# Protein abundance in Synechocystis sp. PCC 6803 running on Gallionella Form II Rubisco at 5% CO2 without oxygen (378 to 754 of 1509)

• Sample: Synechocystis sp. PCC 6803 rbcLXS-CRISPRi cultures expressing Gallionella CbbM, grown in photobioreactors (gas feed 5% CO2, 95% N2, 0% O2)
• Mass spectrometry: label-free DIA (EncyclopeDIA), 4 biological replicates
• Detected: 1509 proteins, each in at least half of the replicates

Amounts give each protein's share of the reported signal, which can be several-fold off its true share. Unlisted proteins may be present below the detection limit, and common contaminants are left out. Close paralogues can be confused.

| rank | gene name | protein | abundance (%) |
| --- | --- | --- | --- |
| 378 | psbQ | CyanoQ | 0.032 |
| 379 | rfbD | GDP-mannose 4,6-dehydratase | 0.032 |
| 380 | slr1034 | Thylakoid-associated single-stranded DNA-binding protein slr1034 | 0.031 |
| 381 | sll0172 | Sll0172 protein | 0.031 |
| 382 | pdhA | Pyruvate dehydrogenase E1 component subunit alpha | 0.031 |
| 383 | sll0051 | Sll0051 protein | 0.031 |
| 384 | accB | Biotin carboxyl carrier protein of acetyl-CoA carboxylase | 0.031 |
| 385 | thiC | Phosphomethylpyrimidine synthase | 0.031 |
| 386 | slr1619 | Slr1619 protein | 0.03 |
| 387 | aspS | Aspartate--tRNA(Asp/Asn) ligase | 0.03 |
| 388 | ccmM | Carboxysome assembly protein CcmM | 0.03 |
| 389 | atpF2 | ATP synthase subunit b' | 0.03 |
| 390 | sll0041 | Putative methyl-accepting chemotaxis protein sll0041 | 0.03 |
| 391 | ilvA | L-threonine dehydratase | 0.03 |
| 392 | glmS | Glutamine--fructose-6-phosphate aminotransferase [isomerizing] | 0.03 |
| 393 | slr1859 | Anti-sigma factor antagonist | 0.029 |
| 394 | rpoZ | DNA-directed RNA polymerase subunit omega | 0.029 |
| 395 | ssl2874 | Putative regulatory protein ssl2874 | 0.029 |
| 396 | gdh | Glucose dehydrogenase | 0.029 |
| 397 | slr1932 | Slr1932 protein | 0.029 |
| 398 | slr0442 | Slr0442 protein | 0.029 |
| 399 | slr1588 | Regulatory components of sensory transduction system | 0.029 |
| 400 | ureA | Urease subunit gamma | 0.029 |
| 401 | ssr3341 | Ssr3341 protein | 0.028 |
| 402 | ftsH4 | ATP-dependent zinc metalloprotease FtsH 4 | 0.028 |
| 403 | atpG | ATP synthase gamma chain | 0.028 |
| 404 | argH | Argininosuccinate lyase | 0.028 |
| 405 | chlI | Magnesium-chelatase subunit ChlI | 0.028 |
| 406 | ycf3 | Photosystem I assembly protein Ycf3 | 0.027 |
| 407 | slr0013 | Slr0013 protein | 0.027 |
| 408 | natB | Periplasmic binding protein of ABC transporter for natural amino acids | 0.027 |
| 409 | ispG | 4-hydroxy-3-methylbut-2-en-1-yl diphosphate synthase (ferredoxin) | 0.027 |
| 410 | ssl2595 | Ssl2595 protein | 0.027 |
| 411 | slr1796 | Thylakoid membrane protein slr1796 | 0.027 |
| 412 | sll1491 | Uncharacterized WD repeat-containing protein sll1491 | 0.027 |
| 413 | sll1680 | peptide-methionine (R)-S-oxide reductase | 0.027 |
| 414 | speA2 | Biosynthetic arginine decarboxylase 2 | 0.027 |
| 415 | slr1263 | Slr1263 protein | 0.027 |
| 416 | fumC | Fumarate hydratase class II | 0.026 |
| 417 | ycf48 | Photosystem II assembly lipoprotein Ycf48 | 0.026 |
| 418 | glgX | Glycogen operon protein GlgX | 0.026 |
| 419 | sll0227 | Probable peptidyl-prolyl cis-trans isomerase sll0227 | 0.026 |
| 420 | sll1289 | Sll1289 protein | 0.026 |
| 421 | secA | Protein translocase subunit SecA | 0.026 |
| 422 | aroB | 3-dehydroquinate synthase | 0.026 |
| 423 | infA | Translation initiation factor IF-1 | 0.026 |
| 424 | sll0039 | CheY subfamily | 0.026 |
| 425 | sll1665 | Sll1665 protein | 0.025 |
| 426 | psb27 | Photosystem II lipoprotein Psb27 | 0.025 |
| 427 | bioU | (S)-8-amino-7-oxononanoate synthase BioU | 0.025 |
| 428 | clpP2 | ATP-dependent Clp protease proteolytic subunit 2 | 0.025 |
| 429 | rpsQ | Small ribosomal subunit protein uS17 | 0.025 |
| 430 | slr0111 | Slr0111 protein | 0.025 |
| 431 | ssl0461 | Uncharacterized protein ssl0461 | 0.025 |
| 432 | tal | Transaldolase | 0.025 |
| 433 | topA | DNA topoisomerase 1 | 0.025 |
| 434 | ftsH3 | ATP-dependent zinc metalloprotease FtsH 3 | 0.025 |
| 435 | sll1358 | Sll1358 protein | 0.025 |
| 436 | sll0854 | Sll0854 protein | 0.025 |
| 437 | slr0244 | Slr0244 protein | 0.024 |
| 438 | folE | GTP cyclohydrolase 1 | 0.024 |
| 439 | ftsH2 | ATP-dependent zinc metalloprotease FtsH 2 | 0.024 |
| 440 | hoxH | Hydrogenase large subunit | 0.024 |
| 441 | speB1 | N(1)-aminopropylagmatine ureohydrolase | 0.024 |
| 442 | sll1775 | Sll1775 protein | 0.024 |
| 443 | slr0431 | Slr0431 protein | 0.024 |
| 444 | sll0982 | Uncharacterized thylakoid-associated protein sll0982 | 0.024 |
| 445 | guaA | GMP synthase [glutamine-hydrolyzing] | 0.024 |
| 446 | slr1220 | Slr1220 protein | 0.024 |
| 447 | slr0443 | Slr0443 protein | 0.023 |
| 448 | sll1735 | Uncharacterized protein sll1735 | 0.023 |
| 449 | leuD | 3-isopropylmalate dehydratase small subunit | 0.023 |
| 450 | glbN | Group 1 truncated hemoglobin GlbN | 0.023 |
| 451 | slr1506 | Slr1506 protein | 0.023 |
| 452 | sll1305 | Sll1305 protein | 0.023 |
| 453 | slr0280 | Slr0280 protein | 0.023 |
| 454 | anmK | Anhydro-N-acetylmuramic acid kinase | 0.023 |
| 455 | slr0848 | Slr0848 protein | 0.023 |
| 456 | sll0601 | Deaminated glutathione amidase | 0.022 |
| 457 | slr1161 | Slr1161 protein | 0.022 |
| 458 | lpxA | Acyl-[acyl-carrier-protein]--UDP-N-acetylglucosamine O-acyltransferase | 0.022 |
| 459 | ffh | Signal recognition particle protein | 0.022 |
| 460 | sepF | Cell division protein SepF | 0.022 |
| 461 | petF | Ferredoxin | 0.022 |
| 462 | sll0108 | Putative ammonium transporter sll0108 | 0.022 |
| 463 | hisA | 1-(5-phosphoribosyl)-5-[(5-phosphoribosylamino)methylideneamino] imidazole-4-carboxamide isomerase | 0.022 |
| 464 | slr1301 | Slr1301 protein | 0.022 |
| 465 | cbiT | tRNA (guanine(46)-N(7))-methyltransferase | 0.022 |
| 466 | sll0230 | UPF0045 protein sll0230 | 0.022 |
| 467 | slr0645 | Slr0645 protein | 0.022 |
| 468 | cefD | Isopenicillin N epimerase | 0.022 |
| 469 | slr0483 | Slr0483 protein | 0.021 |
| 470 | sll0395 | phosphoglycerate mutase (2,3-diphosphoglycerate-dependent) | 0.021 |
| 471 | ssr1480 | RNA-binding protein | 0.021 |
| 472 | slr2101 | Slr2101 protein | 0.021 |
| 473 | slr2071 | Slr2071 protein | 0.021 |
| 474 | slr0947 | Probable transcriptional regulator ycf27 | 0.021 |
| 475 | purL | Phosphoribosylformylglycinamidine synthase subunit PurL | 0.021 |
| 476 | gdhA | NADP-specific glutamate dehydrogenase | 0.021 |
| 477 | moeB | Probable adenylyltransferase/sulfurtransferase MoeZ | 0.021 |
| 478 | ssl2717 | Ssl2717 protein | 0.021 |
| 479 | sll0781 | Sll0781 protein | 0.021 |
| 480 | mltA | peptidoglycan lytic exotransglycosylase | 0.021 |
| 481 | lpxC | UDP-3-O-acyl-N-acetylglucosamine deacetylase | 0.021 |
| 482 | glnB | Nitrogen regulatory protein P-II | 0.021 |
| 483 | slr1139 | Thioredoxin-like protein slr1139 | 0.021 |
| 484 | sll0828 | Putative amidase | 0.021 |
| 485 | slr1194 | Slr1194 protein | 0.02 |
| 486 | slr0586 | Slr0586 protein | 0.02 |
| 487 | slr1694 | Activator of photopigment and puc expression | 0.02 |
| 488 | ndhJ | NAD(P)H-quinone oxidoreductase subunit J | 0.02 |
| 489 | cph2 | Phytochrome-like protein cph2 | 0.02 |
| 490 | nusB | Transcription antitermination protein NusB | 0.02 |
| 491 | pdxJ | Pyridoxine 5'-phosphate synthase | 0.02 |
| 492 | ssr3402 | Uncharacterized protein ssr3402 | 0.02 |
| 493 | dxr | 1-deoxy-D-xylulose 5-phosphate reductoisomerase | 0.02 |
| 494 | sll1783 | Uncharacterized protein sll1783 | 0.02 |
| 495 | pyrG | CTP synthase | 0.02 |
| 496 | slr1438 | Slr1438 protein | 0.019 |
| 497 | rplU | Large ribosomal subunit protein bL21 | 0.019 |
| 498 | gspD | General secretion pathway protein D | 0.019 |
| 499 | gst1 | Glutathione S-transferase | 0.019 |
| 500 | purA | Adenylosuccinate synthetase | 0.019 |
| 501 | glyQ | Glycine--tRNA ligase alpha subunit | 0.019 |
| 502 | dtd3 | D-aminoacyl-tRNA deacylase | 0.019 |
| 503 | proA1 | Gamma-glutamyl phosphate reductase 1 | 0.019 |
| 504 | purF | Amidophosphoribosyltransferase | 0.019 |
| 505 | atpH | ATP synthase subunit delta | 0.019 |
| 506 | slr1406 | Slr1406 protein | 0.019 |
| 507 | lytB | Amidase enhancer | 0.018 |
| 508 | ftsZ | Cell division protein FtsZ | 0.018 |
| 509 | slr1234 | Uncharacterized HIT-like protein slr1234 | 0.018 |
| 510 | ssr1698 | Ssr1698 protein | 0.018 |
| 511 | petB | Cytochrome b6 | 0.018 |
| 512 | atpC | ATP synthase epsilon chain | 0.018 |
| 513 | slr2048 | Slr2048 protein | 0.018 |
| 514 | ftsH1 | ATP-dependent zinc metalloprotease FtsH 1 | 0.018 |
| 515 | slr0112 | Slr0112 protein | 0.018 |
| 516 | sll1304 | Probable ketose 3-epimerase | 0.018 |
| 517 | sll1106 | Sll1106 protein | 0.018 |
| 518 | ssr2061 | Probable glutaredoxin ssr2061 | 0.018 |
| 519 | sll1837 | Sll1837 protein | 0.017 |
| 520 | trpB | Tryptophan synthase beta chain | 0.017 |
| 521 | ssr1853 | Ssr1853 protein | 0.017 |
| 522 | slr1668 | Slr1668 protein | 0.017 |
| 523 | gpmB | Phosphoglycerate mutase | 0.017 |
| 524 | slr0049 | Carboxyaminopropylagmatine dehydrogenase | 0.017 |
| 525 | P74174 |  | 0.017 |
| 526 | slr1534 | Putative carboxypeptidase slr1534 | 0.017 |
| 527 | ssb | Single-stranded DNA-binding protein 1 | 0.017 |
| 528 | fabD | Malonyl CoA-acyl carrier protein transacylase | 0.017 |
| 529 | rpoD | RNA polymerase sigma factor | 0.016 |
| 530 | slr1970 | Slr1970 protein | 0.016 |
| 531 | ispF | 2-C-methyl-D-erythritol 2,4-cyclodiphosphate synthase | 0.016 |
| 532 | slr0322 | histidine kinase | 0.016 |
| 533 | slr1270 | Slr1270 protein | 0.016 |
| 534 | prfA | Peptide chain release factor 1 | 0.016 |
| 535 | fusB | Elongation factor G 2 | 0.016 |
| 536 | sll0524 | Sll0524 protein | 0.016 |
| 537 | phrA | Deoxyribodipyrimidine photo-lyase | 0.016 |
| 538 | slr1940 | Slr1940 protein | 0.016 |
| 539 | slr1540 | UDP-glucose 4-epimerase | 0.016 |
| 540 | sll1080 | Sll1080 protein | 0.016 |
| 541 | slr1391 | Slr1391 protein | 0.016 |
| 542 | sll5080 | Non-heme chloroperoxidase | 0.016 |
| 543 | sdhB | Fumarate reductase iron-sulfur subunit | 0.015 |
| 544 | slr1223 | Epimerase family protein slr1223 | 0.015 |
| 545 | lysA | Diaminopimelate decarboxylase | 0.015 |
| 546 | tar | Methyl-accepting chemotaxis protein II | 0.015 |
| 547 | sll0997 | Probable thylakoid lumen protein sll0997 | 0.015 |
| 548 | slr2005 | Slr2005 protein | 0.015 |
| 549 | murA | UDP-N-acetylglucosamine 1-carboxyvinyltransferase | 0.015 |
| 550 | slr1166 | Slr1166 protein | 0.015 |
| 551 | slr2025 | Slr2025 protein | 0.015 |
| 552 | hhoA | Putative serine protease HhoA | 0.015 |
| 553 | pqqE | Protease | 0.015 |
| 554 | sll0830 | Elongation factor G-like protein | 0.015 |
| 555 | sll1526 | Uncharacterized protein sll1526 | 0.015 |
| 556 | slr1208 | Short-chain alcohol dehydrogenase family | 0.015 |
| 557 | sll1053 | Sll1053 protein | 0.015 |
| 558 | sll0702 | Sll0702 protein | 0.015 |
| 559 | sll5128 | Uncharacterized protein | 0.015 |
| 560 | cpcS1 | Chromophore lyase CpcS/CpeS 1 | 0.014 |
| 561 | gloA | Probable lactoylglutathione lyase | 0.014 |
| 562 | glyS | Glycine--tRNA ligase beta subunit | 0.014 |
| 563 | slr0552 | Slr0552 protein | 0.014 |
| 564 | slr1260 | Slr1260 protein | 0.014 |
| 565 | pgm | Phosphoglucomutase | 0.014 |
| 566 | slr1915 | Slr1915 protein | 0.014 |
| 567 | slr0565 | Slr0565 protein | 0.014 |
| 568 | dfa1 | Diflavin flavoprotein A 1 | 0.014 |
| 569 | sll0588 | Sll0588 protein | 0.014 |
| 570 | slr2024 | CheY subfamily | 0.014 |
| 571 | frdA | Succinate dehydrogenase flavoprotein subunit | 0.014 |
| 572 | thrC | Threonine synthase | 0.014 |
| 573 | sll0086 | Putative arsenical pump-driving ATPase | 0.014 |
| 574 | fabH | Beta-ketoacyl-[acyl-carrier-protein] synthase III | 0.013 |
| 575 | sll1979 | Sll1979 protein | 0.013 |
| 576 | clpP3 | Probable ATP-dependent Clp protease proteolytic subunit 3 | 0.013 |
| 577 | slr0990 | Slr0990 protein | 0.013 |
| 578 | ssl2296 | Putative pterin-4-alpha-carbinolamine dehydratase | 0.013 |
| 579 | sll0319 | Sll0319 protein | 0.013 |
| 580 | slr5126 | Uncharacterized protein | 0.013 |
| 581 | slr1616 | Slr1616 protein | 0.013 |
| 582 | slr1240 | Slr1240 protein | 0.013 |
| 583 | slr5088 | Slr5088 protein | 0.013 |
| 584 | slr0058 | Slr0058 protein | 0.013 |
| 585 | rbfA | Ribosome-binding factor A | 0.013 |
| 586 | sll0886 | Sll0886 protein | 0.013 |
| 587 | ssl0832 | Ssl0832 protein | 0.013 |
| 588 | sll1315 | Sll1315 protein | 0.013 |
| 589 | sll0645 | Sll0645 protein | 0.013 |
| 590 | cysC | Probable adenylyl-sulfate kinase | 0.013 |
| 591 | slr0918 | Methionine aminopeptidase A | 0.013 |
| 592 | slr0031 | Slr0031 protein | 0.013 |
| 593 | metG | Methionine--tRNA ligase | 0.013 |
| 594 | slr0769 | Slr0769 protein | 0.013 |
| 595 | nrtD | Nitrate transport protein NrtD | 0.013 |
| 596 | gpx1 | Hydroperoxy fatty acid reductase gpx1 | 0.012 |
| 597 | sll1620 | Sll1620 protein | 0.012 |
| 598 | murE | UDP-N-acetylmuramoyl-L-alanyl-D-glutamate--2,6-diaminopimelate ligase | 0.012 |
| 599 | ndhA | NAD(P)H-quinone oxidoreductase subunit 1 | 0.012 |
| 600 | folB | Probable dihydroneopterin aldolase | 0.012 |
| 601 | ssl2781 | Ssl2781 protein | 0.012 |
| 602 | ssl3549 | Ssl3549 protein | 0.012 |
| 603 | phaP | Phasin PhaP | 0.012 |
| 604 | ndhN | NAD(P)H-quinone oxidoreductase subunit N | 0.012 |
| 605 | ychF | Ribosome-binding ATPase YchF | 0.012 |
| 606 | slr0376 | Slr0376 protein | 0.012 |
| 607 | lysC | aspartate kinase | 0.012 |
| 608 | carA | Carbamoyl phosphate synthase small chain | 0.012 |
| 609 | sll0931 | Sll0931 protein | 0.012 |
| 610 | acsF1 | Magnesium-protoporphyrin IX monomethyl ester [oxidative] cyclase 1 | 0.012 |
| 611 | rimM | Ribosome maturation factor RimM | 0.012 |
| 612 | pyk2 | Pyruvate kinase 2 | 0.012 |
| 613 | bipA | Large ribosomal subunit assembly factor BipA | 0.012 |
| 614 | sll0938 | Aspartate transaminase | 0.012 |
| 615 | rfbB | UDP-glucuronate decarboxylase | 0.012 |
| 616 | slr1128 | Uncharacterized protein slr1128 | 0.012 |
| 617 | slr0942 | Aldo/keto reductase slr0942 | 0.012 |
| 618 | slr0626 | Slr0626 protein | 0.012 |
| 619 | sll0033 | prolycopene isomerase | 0.012 |
| 620 | psbP | CyanoP | 0.012 |
| 621 | pbsA1 | Heme oxygenase 1 | 0.011 |
| 622 | slr6101 | Slr6101 protein | 0.011 |
| 623 | spoIID | Sporulation protein SpoIID | 0.011 |
| 624 | ndhI | NAD(P)H-quinone oxidoreductase subunit I | 0.011 |
| 625 | sll1835 | Sll1835 protein | 0.011 |
| 626 | slr1923 | Slr1923 protein | 0.011 |
| 627 | pyrC | Dihydroorotase | 0.011 |
| 628 | sll1542 | Sll1542 protein | 0.011 |
| 629 | pdxH | Pyridoxine/pyridoxamine 5'-phosphate oxidase | 0.011 |
| 630 | slr1624 | Slr1624 protein | 0.011 |
| 631 | ilvH | Acetolactate synthase small subunit | 0.011 |
| 632 | pyrC' | Probable dihydroorotase-like protein | 0.011 |
| 633 | sll1089 | Sll1089 protein | 0.011 |
| 634 | slr1772 | Slr1772 protein | 0.011 |
| 635 | kaiB1 | Circadian clock oscillator protein KaiB1 | 0.011 |
| 636 | nusA | Transcription termination/antitermination protein NusA | 0.011 |
| 637 | odhB | Dihydrolipoamide acetyltransferase component of pyruvate dehydrogenase complex | 0.011 |
| 638 | sll1628 | Sll1628 protein | 0.011 |
| 639 | sll0426 | Sll0426 protein | 0.011 |
| 640 | slr1299 | UDP-glucose 6-dehydrogenase | 0.011 |
| 641 | sll0887 | Sll0887 protein | 0.011 |
| 642 | gst | Glutathione S-transferase | 0.01 |
| 643 | ssr3304 | Ssr3304 protein | 0.01 |
| 644 | ycf34 | Ycf34 gene product | 0.01 |
| 645 | ctpB | Carboxyl-terminal-processing protease | 0.01 |
| 646 | ssr2781 | Ssr2781 protein | 0.01 |
| 647 | argZ | Bifunctional arginine dihydrolase/ornithine cyclodeaminase ArgZ | 0.01 |
| 648 | trpA | Tryptophan synthase alpha chain | 0.01 |
| 649 | ape2 | Aminopeptidase N | 0.01 |
| 650 | upp | Uracil phosphoribosyltransferase | 0.01 |
| 651 | sll0142 | Cation or drug efflux system protein | 0.01 |
| 652 | slr1944 | Slr1944 protein | 0.01 |
| 653 | slr1958 | Slr1958 protein | 0.01 |
| 654 | slr1512 | Slr1512 protein | 0.0098 |
| 655 | slr0624 | UDP-N-acetylglucosamine 2-epimerase (non-hydrolyzing) | 0.0098 |
| 656 | htpG | Heat shock protein | 0.0098 |
| 657 | slr0670 | Slr0670 protein | 0.0097 |
| 658 | slr1035 | Slr1035 protein | 0.0096 |
| 659 | clpB2 | Chaperone protein ClpB 2 | 0.0095 |
| 660 | sll0553 | Sll0553 protein | 0.0095 |
| 661 | sll1390 | Sll1390 protein | 0.0095 |
| 662 | slr0619 | Slr0619 protein | 0.0095 |
| 663 | dnaK3 | Chaperone protein dnaK3 | 0.0094 |
| 664 | slr1658 | Slr1658 protein | 0.0094 |
| 665 | slr0699 | Slr0699 protein | 0.0093 |
| 666 | slr0093 | DnAJ-like protein slr0093 | 0.0092 |
| 667 | murF | UDP-N-acetylmuramoyl-tripeptide--D-alanyl-D-alanine ligase | 0.0092 |
| 668 | slr1196 | Slr1196 protein | 0.0092 |
| 669 | leuS | Leucine--tRNA ligase | 0.0092 |
| 670 | slr0038 | Slr0038 protein | 0.0091 |
| 671 | cpcF | Phycocyanin alpha phycocyanobilin lyase CpcF | 0.0091 |
| 672 | slr1259 | Slr1259 protein | 0.0091 |
| 673 | fabZ | 3-hydroxyacyl-[acyl-carrier-protein] dehydratase FabZ | 0.0091 |
| 674 | sll0381 | Sll0381 protein | 0.009 |
| 675 | sll1532 | Sll1532 protein | 0.009 |
| 676 | gyrA | DNA gyrase subunit A | 0.009 |
| 677 | sll0180 | Sll0180 protein | 0.009 |
| 678 | sll0103 | Uncharacterized protein sll0103 | 0.009 |
| 679 | slr1272 | Slr1272 protein | 0.0089 |
| 680 | sll1618 | Sll1618 protein | 0.0089 |
| 681 | sll1613 | Uncharacterized protein sll1613 | 0.0089 |
| 682 | hoxY | Hydrogenase small subunit | 0.0089 |
| 683 | rfbC | dTDP-4-dehydrorhamnose 3,5-epimerase | 0.0088 |
| 684 | menB | 1,4-dihydroxy-2-naphthoyl-CoA synthase | 0.0088 |
| 685 | sll0064 | Sll0064 protein | 0.0088 |
| 686 | slr1628 | Slr1628 protein | 0.0088 |
| 687 | slr1098 | Slr1098 protein | 0.0087 |
| 688 | sll0254 | Sll0254 protein | 0.0087 |
| 689 | slr0380 | Slr0380 protein | 0.0086 |
| 690 | slr1794 | Slr1794 protein | 0.0086 |
| 691 | nadK1 | NAD kinase 1 | 0.0085 |
| 692 | slr2131 | Cation or drug efflux system protein | 0.0085 |
| 693 | minD | Septum site-determining protein MinD | 0.0085 |
| 694 | acsA | Acetyl-coenzyme A synthetase | 0.0085 |
| 695 | abfB | Arabinofuranosidase | 0.0085 |
| 696 | sll1673 | histidine kinase | 0.0084 |
| 697 | bvdR | Biliverdin reductase | 0.0083 |
| 698 | msrA1 | Peptide methionine sulfoxide reductase MsrA 1 | 0.0083 |
| 699 | fraH | Heterocyst to vegetative cell connection protein | 0.0083 |
| 700 | sll1940 | Sll1940 protein | 0.0083 |
| 701 | sll0755 | Putative peroxiredoxin sll0755 | 0.0082 |
| 702 | thf1 | Protein Thf1 | 0.0082 |
| 703 | slr0361 | Uncharacterized RNA pseudouridine synthase slr0361 | 0.0082 |
| 704 | sll0860 | Sll0860 protein | 0.0082 |
| 705 | slr1800 | Slr1800 protein | 0.0082 |
| 706 | sll0585 | Sll0585 protein | 0.0082 |
| 707 | bcp | thioredoxin-dependent peroxiredoxin | 0.0081 |
| 708 | slr1505 | Slr1505 protein | 0.0081 |
| 709 | slr1909 | NarL subfamily | 0.0081 |
| 710 | sll0208 | Aldehyde decarbonylase | 0.008 |
| 711 | sll1021 | Flotillin family inner membrane protein sll1021 | 0.008 |
| 712 | pntA | NAD(P) transhydrogenase subunit alpha | 0.008 |
| 713 | slr0075 | Probable ATP-dependent transporter slr0075 | 0.008 |
| 714 | sll0518 | Sll0518 protein | 0.0079 |
| 715 | rne | Ribonuclease E | 0.0079 |
| 716 | thiO/thiG | Bifunctional protein ThiO/ThiG | 0.0078 |
| 717 | sll0167 | Sll0167 protein | 0.0078 |
| 718 | pilM | Membrane protein | 0.0078 |
| 719 | thyX | Flavin-dependent thymidylate synthase | 0.0078 |
| 720 | sll1064 | Sll1064 protein | 0.0077 |
| 721 | slr0416 | Slr0416 protein | 0.0077 |
| 722 | slr0708 | Slr0708 protein | 0.0077 |
| 723 | purN | Phosphoribosylglycinamide formyltransferase | 0.0077 |
| 724 | slr0606 | Slr0606 protein | 0.0077 |
| 725 | zam | Acetazolamide conferring resistance protein zam | 0.0077 |
| 726 | slr2004 | Slr2004 protein | 0.0077 |
| 727 | shc | Squalene-hopene-cyclase | 0.0076 |
| 728 | nifS | cysteine desulfurase | 0.0076 |
| 729 | sll0400 | Uncharacterized protein sll0400 | 0.0075 |
| 730 | slr1334 | Slr1334 protein | 0.0075 |
| 731 | rub | Rubredoxin | 0.0075 |
| 732 | pheS | Phenylalanine--tRNA ligase alpha subunit | 0.0075 |
| 733 | rfbG | CDP-glucose-4,6-dehydratase | 0.0074 |
| 734 | ycf23 | Ycf23 protein | 0.0074 |
| 735 | ssl0511 | Ssl0511 protein | 0.0074 |
| 736 | slr0374 | Uncharacterized AAA domain-containing protein ycf46 | 0.0074 |
| 737 | slr1338 | Slr1338 protein | 0.0074 |
| 738 | moeA | Molybdopterin molybdenumtransferase | 0.0073 |
| 739 | slr1763 | Slr1763 protein | 0.0073 |
| 740 | sll0301 | Sll0301 protein | 0.0072 |
| 741 | ydiU | Protein nucleotidyltransferase YdiU | 0.0072 |
| 742 | IAP75 | Chloroplast import-associated channel IAP75 | 0.0072 |
| 743 | slr1702 | Slr1702 protein | 0.0072 |
| 744 | sll0563 | Sll0563 protein | 0.0072 |
| 745 | hisS | Histidine--tRNA ligase | 0.0072 |
| 746 | crtQ | Zeta-carotene desaturase | 0.0072 |
| 747 | xthA | Exodeoxyribonuclease III | 0.0072 |
| 748 | galE | UDP-glucose 4-epimerase | 0.0072 |
| 749 | sll0756 | Sll0756 protein | 0.0071 |
| 750 | sll1033 | Sll1033 protein | 0.007 |
| 751 | dfa3 | Putative diflavin flavoprotein A 3 | 0.007 |
| 752 | prfB | Peptide chain release factor 2 | 0.007 |
| 753 | rnj | Ribonuclease J | 0.007 |
| 754 | pyk1 | Pyruvate kinase 1 | 0.007 |